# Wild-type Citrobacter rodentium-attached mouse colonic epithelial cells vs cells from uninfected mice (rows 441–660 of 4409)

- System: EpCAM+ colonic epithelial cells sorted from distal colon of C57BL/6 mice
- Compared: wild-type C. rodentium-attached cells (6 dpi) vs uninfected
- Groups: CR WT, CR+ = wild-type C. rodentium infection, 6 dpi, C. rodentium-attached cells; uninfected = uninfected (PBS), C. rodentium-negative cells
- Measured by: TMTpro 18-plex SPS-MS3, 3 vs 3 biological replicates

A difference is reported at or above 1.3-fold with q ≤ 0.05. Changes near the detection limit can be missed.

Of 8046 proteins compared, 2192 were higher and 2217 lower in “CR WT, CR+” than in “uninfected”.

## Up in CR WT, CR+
Glyceraldehyde-3-phosphate dehydrogenase (gapA) [D2TUI4]: 21-fold, 3/3 agree, q=2e-07; Outer-membrane lipoprotein carrier protein (lolA) [D2TS23]: 21-fold, 3/3 agree, q=5e-07; 50S ribosomal protein L3 (rplC) [D2TMI3]: 21-fold, 3/3 agree, q=2e-07; GMP synthase [glutamine-hydrolyzing] (guaA) [D2TTD2]: 21-fold, 3/3 agree, q=3e-07; Chaperone protein ClpB (clpB) [D2TU45]: 21-fold, 3/3 agree, q=2e-07; Ribosome-binding ATPase YchF (engD) [D2TLY8]: 21-fold, 3/3 agree, q=5e-06; 50S ribosomal protein L15 (rplO) [D2TN86]: 21-fold, 3/3 agree, q=2e-07; Putative nucleotide-binding protein (ROD_48351) [D2TR41]: 21-fold, 3/3 agree, q=6e-07; Translocated intimin receptor Tir (tir) [D2TKE8]: 21-fold, 3/3 agree, q=2e-07; Phosphoenolpyruvate-protein phosphotransferase (ptsI) [D2TSF4]: 21-fold, 3/3 agree, q=2e-07; Transaldolase (talB) [D2TGI4]: 21-fold, 3/3 agree, q=3e-07.
Acetyl-coenzyme A carboxylase carboxyl transferase subunit beta (accD) [D2THP0]: 20-fold, 3/3 agree, q=4e-07; Thiol:disulfide interchange protein (dsbA) [D2TUX9]: 20-fold, 3/3 agree, q=2e-07; DUF2726 domain-containing protein (ROD_p2161) [D2TVA6]: 20-fold, 3/3 agree, q=2e-06; Putative exported protein (ROD_05091) [D2TLT1]: 20-fold, 3/3 agree, q=8e-07; 3-oxoacyl-[acyl-carrier-protein] synthase I (fabB) [D2THP7]: 20-fold, 3/3 agree, q=2e-07; Chaperone protein DnaJ (dnaJ) [D2TGJ1]: 20-fold, 3/3 agree, q=1e-06; Histidinol dehydrogenase (hisD) [D2TQH5]: 20-fold, 3/3 agree, q=2e-06; Succinate--CoA ligase (sucD) [D2TPD3]: 20-fold, 3/3 agree, q=2e-07; Probable transcriptional regulatory protein ROD_19051 (ROD_19051) [D2TMV3]: 20-fold, 3/3 agree, q=2e-07; Mannose-6-phosphate isomerase (manA) [D2THM0]: 20-fold, 3/3 agree, q=3e-07; 50S ribosomal protein L11 (rplK) [D2TTH5]: 20-fold, 3/3 agree, q=2e-07.
Chaperone SurA (surA) [D2TGF8]: 20-fold, 3/3 agree, q=4e-07; Fe/S biogenesis protein NfuA (gntY) [D2TLM4]: 20-fold, 3/3 agree, q=8e-07; 50S ribosomal protein L17 (rplQ) [D2TN93]: 20-fold, 3/3 agree, q=2e-06; Two-component response regulator (ompR) [D2TLN4]: 20-fold, 3/3 agree, q=2e-07; Peptidase B (pepB) [D2TTE9]: 20-fold, 3/3 agree, q=4e-07; Propanediol utilization protein (pduJ) [D2TPR3]: 20-fold, 3/3 agree, q=6e-07; Transcription antitermination protein NusB (nusB) [D2TL03]: 20-fold, 3/3 agree, q=5e-07; Pyruvate dehydrogenase E1 component (aceE) [D2TGQ1]: 20-fold, 3/3 agree, q=2e-07; Aspartate--ammonia ligase (asnA) [D2TH94]: 20-fold, 3/3 agree, q=3e-07; Iron ABC transporter, ATP-binding protein (sitB) [D2TLC1]: 20-fold, 3/3 agree, q=3e-07; S-(hydroxymethyl)glutathione dehydrogenase (adhC) [D2TJG4]: 20-fold, 3/3 agree, q=2e-07.
50S ribosomal protein L29 (rpmC) [D2TMJ1]: 20-fold, 3/3 agree, q=2e-06; Quinone oxidoreductase (qor) [D2TRT6]: 20-fold, 3/3 agree, q=3e-07; 50S ribosomal protein L24 (rplX) [D2TMJ4]: 20-fold, 3/3 agree, q=2e-07; T3SS structural protein EscV (escV) [D2TKF6]: 20-fold, 3/3 agree, q=4e-07; 50S ribosomal protein L14 (rplN) [D2TMJ3]: 20-fold, 3/3 agree, q=3e-07; Ribonucleoside-diphosphate reductase subunit beta (nrdF) [D2TLH4]: 20-fold, 3/3 agree, q=2e-06; Outer membrane protein F (ompF) [D2TS66]: 20-fold, 3/3 agree, q=3e-05; Dihydrolipoyllysine-residue succinyltransferase component of 2-oxoglutarate dehydrogenase complex (sucB) [D2TPD1]: 20-fold, 3/3 agree, q=4e-07; Arginine repressor (argR) [D2TNF0]: 20-fold, 3/3 agree, q=4e-07; Putative exported protein (ROD_14601) [D2THM9]: 20-fold, 3/3 agree, q=4e-06; Transcription elongation factor GreA (greA) [D2TPA2]: 20-fold, 3/3 agree, q=2e-07.
Malate dehydrogenase (mdh) [D2TNF1]: 20-fold, 3/3 agree, q=4e-07; DNA-binding protein Fis (fis) [D2TNC0]: 20-fold, 3/3 agree, q=4e-07; trimethylamine-N-oxide reductase (torZ) [D2TQ96]: 20-fold, 3/3 agree, q=3e-06; Alkyl hydroperoxide reductase C (ROD_04511) [D2TKY9]: 20-fold, 3/3 agree, q=2e-07; Glucose-6-phosphate 1-dehydrogenase (zwf) [D2TMU0]: 20-fold, 3/3 agree, q=3e-07; nicotinate-nucleotide diphosphorylase (carboxylating) (nadC) [D2TGP4]: 20-fold, 3/3 agree, q=4e-07; Bifunctional aspartokinase/homoserine dehydrogenase (metL) [D2TTK7]: 20-fold, 3/3 agree, q=3e-07; Methylenetetrahydrofolate reductase (metF) [D2TTK5]: 20-fold, 3/3 agree, q=9e-07; Molybdate ABC transporter, substrate-binding protein (modA) [D2TPG7]: 19-fold, 3/3 agree, q=3e-06; NADH-quinone oxidoreductase subunit E (nuoE) [D2TH24]: 19-fold, 3/3 agree, q=3e-06; Phosphoenolpyruvate carboxykinase (ATP) (pckA) [D2TLN6]: 19-fold, 3/3 agree, q=2e-07.
Peptidyl-prolyl cis-trans isomerase (ppiA) [D2TMC7]: 19-fold, 3/3 agree, q=3e-07; Acetate kinase (ackA) [D2TH35]: 19-fold, 3/3 agree, q=5e-07; Lipoyl synthase (lipA) [D2TNF2]: 19-fold, 3/3 agree, q=1e-06; Glutamate synthase (NADPH) small subunit (gltD) [D2TP66]: 19-fold, 3/3 agree, q=8e-07; Cysteine desulfurase IscS (iscS) [D2TTY6]: 19-fold, 3/3 agree, q=2e-07; Glutamate synthase (gltB) [D2TP67]: 19-fold, 3/3 agree, q=2e-07; Putative sodium/hydrogen exchanger (ROD_34511) [D2TPX8]: 19-fold, 3/3 agree, q=4e-07; oligopeptidase A (prlC) [D2TKN6]: 19-fold, 3/3 agree, q=4e-07; Diguanylate cyclase DosC (yddV) [D2TII3]: 19-fold, 3/3 agree, q=3e-07; cAMP-activated global transcriptional regulator CRP (crp) [D2TMD3]: 19-fold, 3/3 agree, q=1e-06; RNA polymerase-binding transcription factor DksA (dksA) [D2TI33]: 19-fold, 3/3 agree, q=2e-06.
Glycine--tRNA ligase beta subunit (glyS) [D2TJU6]: 19-fold, 3/3 agree, q=6e-07; Ribosome-recycling factor (frr) [D2TI59]: 19-fold, 3/3 agree, q=3e-07; Cell division protein FtsZ (ftsZ) [D2TGN2]: 19-fold, 3/3 agree, q=2e-07; Putrescine-binding periplasmic protein (potF) [D2TQG9]: 19-fold, 3/3 agree, q=4e-07; 30S ribosomal protein S12 (rpsL) [D2TMF8]: 19-fold, 3/3 agree, q=4e-07; Iron uptake system component EfeO (ROD_10721) [D2TT34]: 19-fold, 3/3 agree, q=3e-07; Peptidase_M3 domain-containing protein (ROD_15301) [D2TIG7]: 19-fold, 3/3 agree, q=2e-06; Outer membrane porin protein (ROD_15641) [D2TJB4]: 19-fold, 3/3 agree, q=4e-05; Phenylalanine--tRNA ligase beta subunit (pheT) [D2TGU3]: 19-fold, 3/3 agree, q=3e-07; Transketolase (tktB) [D2TTA0]: 19-fold, 3/3 agree, q=2e-06; Putative membrane protein (ROD_18851) [D2TMT4]: 19-fold, 3/3 agree, q=2e-07.
D-alanine--D-alanine ligase (ddlB) [D2TGM9]: 19-fold, 3/3 agree, q=3e-07; Isoleucine--tRNA ligase (ileS) [D2TGK1]: 19-fold, 3/3 agree, q=2e-07; Alkyl hydroperoxide reductase subunit F (ahpF) [D2TMP7]: 19-fold, 3/3 agree, q=3e-07; Triosephosphate isomerase (tpiA) [D2TU66]: 19-fold, 3/3 agree, q=5e-07; DNA-directed RNA polymerase subunit omega (rpoZ) [D2TIV4]: 19-fold, 3/3 agree, q=2e-07; Periplasmic serine endoprotease DegP-like (htrA) [D2TI49]: 19-fold, 3/3 agree, q=2e-07; Sulfate-binding protein (Sulfate starvation-induced protein 2) (sbp) [D2TU71]: 19-fold, 3/3 agree, q=3e-07; Four-helix bundle copper-binding protein (ROD_12341) [D2TUE4]: 19-fold, 3/3 agree, q=1e-05; UPF0234 protein ROD_04751 (ROD_04751) [D2TL13]: 19-fold, 3/3 agree, q=5e-07; Peroxiredoxin (Osmotically-inducible protein C) (osmC) [D2TJA3]: 19-fold, 3/3 agree, q=6e-07; Protein GrpE (grpE) [D2TUN7]: 19-fold, 3/3 agree, q=2e-07.
3-oxoacyl-[acyl-carrier-protein] reductase (fabG) [D2TTS7]: 19-fold, 3/3 agree, q=3e-07; Putative uroporphyrinogen-III C-methyltransferase (hemX) [D2TV27]: 19-fold, 3/3 agree, q=8e-07; 50S ribosomal protein L22 (rplV) [D2TMI8]: 19-fold, 3/3 agree, q=2e-07; Arsenate reductase (ROD_24361) [D2TTC2]: 19-fold, 3/3 agree, q=4e-07; Chaperone protein HtpG (htpG) [D2TLV0]: 19-fold, 3/3 agree, q=2e-07; Leu/ile/val ABC transporter, substrate-binding protein (livJ) [D2TLI1]: 18-fold, 3/3 agree, q=3e-07; Glutaredoxin 2 (grxB) [D2TT71]: 18-fold, 3/3 agree, q=3e-07; Dihydroxy-acid dehydratase (ilvD) [D2TH75]: 18-fold, 3/3 agree, q=3e-07; Peptidyl-prolyl cis-trans isomerase (fklB) [D2TN38]: 18-fold, 3/3 agree, q=2e-06; Protein yciN (ROD_17311) [D2TL41]: 18-fold, 3/3 agree, q=4e-06; Adenylosuccinate synthetase (purA) [D2TN14]: 18-fold, 3/3 agree, q=2e-06.
50S ribosomal protein L7/L12 (rplL) [D2TTH2]: 18-fold, 3/3 agree, q=2e-07; acetolactate synthase (ilvN) [D2THZ8]: 18-fold, 3/3 agree, q=3e-07; Lipopolysaccharide core biosynthesis protein RfaS (rfaS) [D2TIX4]: 18-fold, 3/3 agree, q=5e-07; Multifunctional fusion protein (trpC) [D2TL51]: 18-fold, 3/3 agree, q=8e-06; 50S ribosomal protein L21 (rplU) [D2TP96]: 18-fold, 3/3 agree, q=5e-07; 50S ribosomal protein L19 (rplS) [D2TUN0]: 18-fold, 3/3 agree, q=3e-07; Thioredoxin peroxidase (bcp) [D2TTB5]: 18-fold, 3/3 agree, q=3e-07; UPF0337 protein YjbJ (yjbJ) [D2TSL5]: 18-fold, 3/3 agree, q=3e-07; GTPase Era (era) [D2TU23]: 18-fold, 3/3 agree, q=1e-05; ATP-dependent RNA helicase RhlB (rhlB) [D2TH65]: 18-fold, 3/3 agree, q=7e-07; Sulfate adenylyltransferase subunit 1 (cysN) [D2TKL5]: 18-fold, 3/3 agree, q=2e-07.

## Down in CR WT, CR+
Phospholipase B-like 1 (Plbd1) [Q8VCI0]: 2.9-fold, 3/3 agree, q=5e-06; F-box/LRR-repeat protein 8 (Fbxl8) [Q8CIG9]: 2.9-fold, 3/3 agree, q=2e-05; Glycerol-3-phosphate phosphatase (Pgp) [Q8CHP8]: 2.9-fold, 3/3 agree, q=8e-06; UDP-N-acetylhexosamine pyrophosphorylase-like protein 1 (Uap1l1) [Q3TW96]: 2.9-fold, 3/3 agree, q=1e-05; Coronin-1B (Coro1b) [Q9WUM3]: 2.9-fold, 3/3 agree, q=9e-06; Scinderin (Scin) [Q60604]: 2.9-fold, 3/3 agree, q=1e-05; WD repeat-containing protein 91 (Wdr91) [Q7TMQ7]: 2.9-fold, 3/3 agree, q=2e-05; Peroxiredoxin-2 (Prdx2) [Q61171]: 2.9-fold, 3/3 agree, q=6e-05; Carboxypeptidase M (Cpm) [Q80V42]: 2.9-fold, 3/3 agree, q=2e-05; Diacylglycerol kinase eta (Dgkh) [D3YXJ0]: 2.9-fold, 3/3 agree, q=2e-05; Steryl-sulfatase (Sts) [P50427]: 2.9-fold, 3/3 agree, q=0.0002; Galactokinase (Galk1) [Q9R0N0]: 2.9-fold, 3/3 agree, q=3e-05; DnaJ homolog subfamily A member 4 (Dnaja4) [Q9JMC3]: 2.8-fold, 3/3 agree, q=2e-05; ATP-dependent 6-phosphofructokinase, liver type (Pfkl) [P12382]: 2.8-fold, 3/3 agree, q=5e-05; Ribosome maturation protein SBDS (Sbds) [P70122]: 2.8-fold, 3/3 agree, q=2e-05; Adapter molecule crk (Crk) [Q64010]: 2.8-fold, 3/3 agree, q=2e-05; Dual specificity mitogen-activated protein kinase kinase 6 (Map2k6) [P70236]: 2.8-fold, 3/3 agree, q=6e-06; Epiplakin (Eppk1) [Q8R0W0]: 2.8-fold, 3/3 agree, q=4e-05; Cysteine sulfinic acid decarboxylase (Csad) [Q9DBE0]: 2.8-fold, 3/3 agree, q=3e-05; Oxysterol-binding protein-related protein 11 (Osbpl11) [Q8CI95]: 2.8-fold, 3/3 agree, q=2e-05; High mobility group protein HMG-I/HMG-Y (Hmga1) [P17095]: 2.8-fold, 3/3 agree, q=1e-05; Nucleoside diphosphate kinase B (Nme2) [Q01768]: 2.8-fold, 3/3 agree, q=8e-06; Sideroflexin-5 (Sfxn5) [Q925N0]: 2.8-fold, 3/3 agree, q=2e-05; Cytosolic endo-beta-N-acetylglucosaminidase (Engase) [Q8BX80]: 2.8-fold, 3/3 agree, q=3e-05; Grancalcin (Gca) [Q8VC88]: 2.8-fold, 3/3 agree, q=8e-05.
Actin-related protein 2/3 complex subunit 1A (Arpc1a) [Q9R0Q6]: 2.8-fold, 3/3 agree, q=3e-05; Coactosin-like protein (Cotl1) [Q9CQI6]: 2.8-fold, 3/3 agree, q=2e-05; Serine/threonine-protein phosphatase 2A 56 kDa regulatory subunit beta isoform (Ppp2r5b) [Q6PD28]: 2.8-fold, 3/3 agree, q=8e-05; Argininosuccinate lyase (Asl) [Q91YI0]: 2.8-fold, 3/3 agree, q=1e-05; Rab-3A-interacting protein (Rab3ip) [Q68EF0]: 2.8-fold, 3/3 agree, q=0.0001; Carboxypeptidase Q (Cpq) [Q9WVJ3]: 2.8-fold, 3/3 agree, q=8e-06; Phosphoacetylglucosamine mutase (Pgm3) [Q9CYR6]: 2.8-fold, 3/3 agree, q=5e-05; Hippocalcin-like protein 1 (Hpcal1) [P62748]: 2.7-fold, 3/3 agree, q=5e-05; Sarcosine dehydrogenase, mitochondrial (Sardh) [Q99LB7]: 2.7-fold, 3/3 agree, q=4e-05; Methyltransferase-like 26 (Mettl26) [Q9DCS2]: 2.7-fold, 3/3 agree, q=2e-05; High mobility group protein B1 (Hmgb1) [P63158]: 2.7-fold, 3/3 agree, q=3e-05; Glutamine-dependent NAD(+) synthetase (Nadsyn1) [Q711T7]: 2.7-fold, 3/3 agree, q=0.0004; Interferon-induced helicase C domain-containing protein 1 (Ifih1) [Q8R5F7]: 2.7-fold, 3/3 agree, q=1e-05; Zinc finger FYVE domain-containing protein 1 (Zfyve1) [Q810J8]: 2.7-fold, 3/3 agree, q=2e-05; Galectin-4 (Lgals4) [Q8K419]: 2.7-fold, 3/3 agree, q=4e-05; Tensin-4 (Tns4) [Q8BZ33]: 2.7-fold, 3/3 agree, q=1e-05; Nicotinate phosphoribosyltransferase (Naprt) [Q8CC86]: 2.7-fold, 3/3 agree, q=2e-05; Phosphoglycerate kinase 1 (Pgk1) [P09411]: 2.7-fold, 3/3 agree, q=4e-05; FH1/FH2 domain-containing protein 1 (Fhod1) [Q6P9Q4]: 2.7-fold, 3/3 agree, q=3e-05; Acyl-protein thioesterase 2 (Lypla2) [Q9WTL7]: 2.7-fold, 3/3 agree, q=3e-05; Acyl-CoA dehydrogenase family member 10 (Acad10) [Q8K370]: 2.7-fold, 3/3 agree, q=3e-05; Fructose-bisphosphate aldolase B (Aldob) [Q91Y97]: 2.7-fold, 3/3 agree, q=0.0001; BTB/POZ domain-containing adapter for CUL3-mediated RhoA degradation protein 2 (Tnfaip1) [O70479]: 2.7-fold, 3/3 agree, q=0.0003; Immunoglobulin J chain (Jchain) [P01592]: 2.7-fold, 3/3 agree, q=0.0004; 1,5-anhydro-D-fructose reductase (Akr1e2) [Q9DCT1]: 2.7-fold, 3/3 agree, q=3e-05.
Nucleoside diphosphate kinase 3 (Nme3) [Q9WV85]: 2.7-fold, 3/3 agree, q=2e-05; Phosphatidylinositol transfer protein alpha isoform (Pitpna) [P53810]: 2.7-fold, 3/3 agree, q=2e-05; Transforming acidic coiled-coil-containing protein 2 (Tacc2) [Q9JJG0]: 2.7-fold, 3/3 agree, q=3e-05; Meprin A subunit alpha (Mep1a) [P28825]: 2.7-fold, 3/3 agree, q=3e-05; Mitochondrial fission 1 protein (Fis1) [Q9CQ92]: 2.7-fold, 3/3 agree, q=9e-05; Sodium/glucose cotransporter 1 (Slc5a1) [Q8C3K6]: 2.7-fold, 3/3 agree, q=1e-05; Active breakpoint cluster region-related protein (Abr) [Q5SSL4]: 2.7-fold, 3/3 agree, q=3e-05; Carboxymethylenebutenolidase homolog (Cmbl) [Q8R1G2]: 2.7-fold, 3/3 agree, q=3e-05; Guanine nucleotide exchange factor MSS4 (Rabif) [Q91X96]: 2.7-fold, 3/3 agree, q=0.0002; Sorting nexin-15 (Snx15) [Q91WE1]: 2.7-fold, 3/3 agree, q=0.0002; Radixin (Rdx) [P26043]: 2.7-fold, 3/3 agree, q=2e-05; Tripartite motif-containing protein 30A (Trim30a) [P15533]: 2.7-fold, 3/3 agree, q=0.0002; ATP-dependent 6-phosphofructokinase, muscle type (Pfkm) [P47857]: 2.7-fold, 3/3 agree, q=3e-05; Gap junction beta-3 protein (Gjb3) [P28231]: 2.7-fold, 3/3 agree, q=4e-05; E3 ubiquitin-protein ligase TRIM62 (Trim62) [Q80V85]: 2.7-fold, 3/3 agree, q=0.0001; Acidic leucine-rich nuclear phosphoprotein 32 family member A (Anp32a) [O35381]: 2.7-fold, 3/3 agree, q=3e-05; [F-actin]-monooxygenase MICAL3 (Mical3) [Q8CJ19]: 2.7-fold, 3/3 agree, q=0.0001; Malate dehydrogenase, cytoplasmic (Mdh1) [P14152]: 2.7-fold, 3/3 agree, q=1e-05; Serine/threonine-protein phosphatase CPPED1 (Cpped1) [Q8BFS6]: 2.7-fold, 3/3 agree, q=2e-05; Flavin reductase (NADPH) (Blvrb) [Q923D2]: 2.7-fold, 3/3 agree, q=2e-05; Eukaryotic initiation factor 4A-II (Eif4a2) [P10630]: 2.6-fold, 3/3 agree, q=0.0002; Crk-like protein (Crkl) [P47941]: 2.6-fold, 3/3 agree, q=3e-05; Protein shisa-2 homolog (Shisa2) [Q8QZV2]: 2.6-fold, 3/3 agree, q=0.0004; Nuclear receptor ROR-gamma (Rorc) [P51450]: 2.6-fold, 3/3 agree, q=4e-05; Diamine oxidase [copper-containing] (Aoc1) [Q8JZQ5]: 2.6-fold, 3/3 agree, q=1e-05.
Tyrosine-protein kinase CSK (Csk) [P41241]: 2.6-fold, 3/3 agree, q=2e-05; Thiol S-methyltransferase TMT1B (Tmt1b) [Q9DD20]: 2.6-fold, 3/3 agree, q=2e-05; Cytochrome P450 2C40 (Cyp2c40) [P56657]: 2.6-fold, 3/3 agree, q=0.0002; Proline-rich protein 15-like protein (Prr15l) [Q8JZM2]: 2.6-fold, 3/3 agree, q=0.0001; Gasdermin-C3 (Gsdmc3) [Q8CB12]: 2.6-fold, 3/3 agree, q=5e-05; NudC domain-containing protein 2 (Nudcd2) [Q9CQ48]: 2.6-fold, 3/3 agree, q=0.0001; Profilin-1 (Pfn1) [P62962]: 2.6-fold, 3/3 agree, q=2e-05; Copper homeostasis protein cutC homolog (Cutc) [Q9D8X1]: 2.6-fold, 3/3 agree, q=6e-05; Serine dehydratase-like (Sdsl) [Q8R238]: 2.6-fold, 3/3 agree, q=0.0004; Transcription termination factor 2, mitochondrial (Mterf2) [Q8BKY8]: 2.6-fold, 3/3 agree, q=2e-05; Cofilin-2 (Cfl2) [P45591]: 2.6-fold, 3/3 agree, q=0.0001; Inorganic pyrophosphatase (Ppa1) [Q9D819]: 2.6-fold, 3/3 agree, q=3e-05; Coronin-1C (Coro1c) [Q9WUM4]: 2.6-fold, 3/3 agree, q=1e-05; Glutathione synthetase (Gss) [P51855]: 2.6-fold, 3/3 agree, q=1e-05; Somatostatin (Sst) [P60041]: 2.6-fold, 3/3 agree, q=0.02; Echinoderm microtubule-associated protein-like 2 (Eml2) [Q7TNG5]: 2.6-fold, 3/3 agree, q=4e-05; Protein BRICK1 (Brk1) [Q91VR8]: 2.6-fold, 3/3 agree, q=5e-05; Haloacid dehalogenase-like hydrolase domain-containing protein 2 (Hdhd2) [Q3UGR5]: 2.6-fold, 3/3 agree, q=3e-05; Thioredoxin reductase 1, cytoplasmic (Txnrd1) [Q9JMH6]: 2.6-fold, 3/3 agree, q=5e-05; Magnesium-dependent phosphatase 1 (Mdp1) [Q9D967]: 2.6-fold, 3/3 agree, q=5e-05; Microtubule-associated protein 4 (Map4) [P27546]: 2.6-fold, 3/3 agree, q=0.0001; Pleckstrin homology domain-containing family G member 6 (Plekhg6) [Q8R0J1]: 2.6-fold, 3/3 agree, q=0.0001; Sphingosine kinase 2 (Sphk2) [Q9JIA7]: 2.6-fold, 3/3 agree, q=1e-05; Pleckstrin homology domain-containing family F member 2 (Plekhf2) [Q91WB4]: 2.6-fold, 3/3 agree, q=7e-05; Atlastin-1 (Atl1) [Q8BH66]: 2.6-fold, 3/3 agree, q=0.0001.
Methionine-R-sulfoxide reductase B2, mitochondrial (Msrb2) [Q78J03]: 2.6-fold, 3/3 agree, q=0.0001; Aminoacylase-1 (Acy1) [Q99JW2]: 2.6-fold, 3/3 agree, q=2e-05; Plastin-1 (Pls1) [Q3V0K9]: 2.6-fold, 3/3 agree, q=1e-05; Sodium-dependent multivitamin transporter (Slc5a6) [Q5U4D8]: 2.6-fold, 3/3 agree, q=0.0001; Protein phosphatase 1H (Ppm1h) [Q3UYC0]: 2.6-fold, 3/3 agree, q=0.0005; Low molecular weight phosphotyrosine protein phosphatase (Acp1) [Q9D358]: 2.6-fold, 3/3 agree, q=0.0001; Cathepsin S (Ctss) [O70370]: 2.6-fold, 3/3 agree, q=3e-05; NHL repeat-containing protein 2 (Nhlrc2) [Q8BZW8]: 2.5-fold, 3/3 agree, q=3e-05; Polypyrimidine tract-binding protein 3 (Ptbp3) [Q8BHD7]: 2.5-fold, 3/3 agree, q=0.0001; Serine/threonine-protein phosphatase 5 (Ppp5c) [Q60676]: 2.5-fold, 3/3 agree, q=4e-05.